Cryba2 (Beta-crystallin A2) in Mus musculus

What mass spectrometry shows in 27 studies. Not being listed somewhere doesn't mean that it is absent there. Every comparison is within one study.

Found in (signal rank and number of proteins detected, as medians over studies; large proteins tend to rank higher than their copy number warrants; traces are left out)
lens fiber cells: #13 of 2300 (1 study)
lens: #15 of 3100 (2 studies, 12 to 18)
cornea (Mus musculus with Homo sapiens): #140 of 830 (1 study)
retina: #1000 of 4500 (11 studies, middle half 500 to 1500)
neural retina: #1700 of 5300 (1 study)
pancreatic beta cells: #1400 of 2700 (2 studies, 180 to 2500)
pancreatic islets: #2800 of 5900 (5 studies, 770 to 4000)
embryo head: #5000 of 7400 (1 study)

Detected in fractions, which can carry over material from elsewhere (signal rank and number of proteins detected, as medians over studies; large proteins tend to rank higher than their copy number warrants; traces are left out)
lens, membranes: #19 of 330 (1 study)
lens, cytoskeleton: #22 of 200 (1 study)

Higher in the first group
spared nerve injury vs sham, 10 days after surgery [L3-5 dorsal root ganglia of 4-week-old male mice]: 1.9× (n=6)
spared nerve injury vs sham, 14 days after surgery [L3-5 dorsal root ganglia of 4-week-old female mice]: 1.9× (n=5)
spared nerve injury vs sham, 14 days after surgery [L3-5 dorsal root ganglia of 4-week-old male mice]: 1.9× (n=6)
spared nerve injury vs sham, 14 days after surgery [L3-5 dorsal root ganglia of 12-week-old female mice]: 2.1× (n=5)
postnatal day 1 vs embryonic day 15.5, wild type [whole lenses of postnatal day 1 C57BL/6J mice vs whole lenses of embryonic day 15.5 C57BL/6J mice]: 3.3× (n=3)
postnatal day 30 vs postnatal day 1, wild type [whole lenses of postnatal day 30 C57BL/6J mice vs whole lenses of postnatal day 1 C57BL/6J mice]: 3× (n=3)
Tmed6 knockdown vs control [mouse MIN6 pancreatic beta-cells]: 1.8× (n=4)

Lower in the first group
K6W-Ub transgenic vs wild type, at postnatal day 1 [whole lenses of postnatal day 1 C57BL/6J mice]: 1.9× (n=3)